**Proteins co-immunoprecipitated with PP1γ from adult mouse testis**

Testis lysates from adult C57BL/6 mice were immunoprecipitated with an antibody against PP1γ, the catalytic subunit of protein phosphatase 1 whose testis-enriched isoform 2 is needed for sperm development and protamine dephosphorylation. Matched isotype IgG pull-downs served as the background control. PP1 catalytic subunits have little substrate specificity on their own and are steered to targets by a large family of regulatory and inhibitory subunits, many of which bind through a short RVxF motif.

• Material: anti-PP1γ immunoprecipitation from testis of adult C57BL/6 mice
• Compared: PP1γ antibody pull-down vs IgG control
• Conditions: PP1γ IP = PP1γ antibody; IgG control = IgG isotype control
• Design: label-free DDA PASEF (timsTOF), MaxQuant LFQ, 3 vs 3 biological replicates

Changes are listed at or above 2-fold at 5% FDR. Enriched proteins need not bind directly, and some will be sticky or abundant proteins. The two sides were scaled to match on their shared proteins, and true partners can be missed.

Of 856 proteins compared, 26 were enriched.

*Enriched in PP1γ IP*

| gene | protein name | fold | consistent replicates |
| --- | --- | --- | --- |
| Ppp1cc/Ppp1ca | Serine/threonine-protein phosphatase PP1-gamma catalytic subunit | 110× | 3/3 |
| Prmt5 | Protein arginine N-methyltransferase 5 | 9.6× | 3/3 |

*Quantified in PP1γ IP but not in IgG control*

| symbol | description | replicates detected |
| --- | --- | --- |
| Ppp1r2 | Protein phosphatase inhibitor 2 | 3/3 |
| Ppp1r7 | Protein phosphatase 1 regulatory subunit 7 | 3/3 |
| Ppp1r8 | Nuclear inhibitor of protein phosphatase 1 | 3/3 |
| Pym1 | Partner of Y14 and mago | 3/3 |
| Ppp1r11 | E3 ubiquitin-protein ligase PPP1R11 | 3/3 |
| Ppp1r9b | Neurabin-2 | 3/3 |
| Ylpm1 | YLP motif-containing protein 1 | 3/3 |
| Ppp1r10 | Serine/threonine-protein phosphatase 1 regulatory subunit 10 | 3/3 |
| Tox4 | TOX high mobility group box family member 4 | 3/3 |
| Rpap3 | RNA polymerase II-associated protein 3 | 3/3 |
| Dnaaf10 | Dynein axonemal assembly factor 10 | 3/3 |
| Tprn | Taperin | 3/3 |
| Appl2 | DCC-interacting protein 13-beta | 3/3 |
| Magohb/Magoh | Protein mago nashi homolog 2 | 3/3 |
| Zfr | Zinc finger RNA-binding protein | 3/3 |
| Appl1 | DCC-interacting protein 13-alpha | 3/3 |
| Pih1d1 | PIH1 domain-containing protein 1 | 3/3 |
| Snx2 | Sorting nexin-2 | 3/3 |
| Uri1 | Unconventional prefoldin RPB5 interactor | 3/3 |
| Ube2m | NEDD8-conjugating enzyme Ubc12 | 3/3 |
| Kpna6 | Importin subunit alpha-7 | 3/3 |
| Tsks | Testis-specific serine kinase substrate | 3/3 |
| Lmtk2 | Serine/threonine-protein kinase LMTK2 | 3/3 |
| Arhgef2 | Rho guanine nucleotide exchange factor 2 | 3/3 |

The enriched partners include several well-known PP1 regulatory subunits, such as inhibitor-2 (Ppp1r2), SDS22 (Ppp1r7), NIPP1 (Ppp1r8), PPP1R11, neurabin-2 (Ppp1r9b) and PNUTS (Ppp1r10), together with TOX4, which forms a nuclear complex with PNUTS. Because PP1 isoforms share many peptides, the bait signal combines PP1γ with PP1α and cannot fully separate the catalytic isoforms. The lysate came from whole testis, so partners may come from somatic as well as germ cells.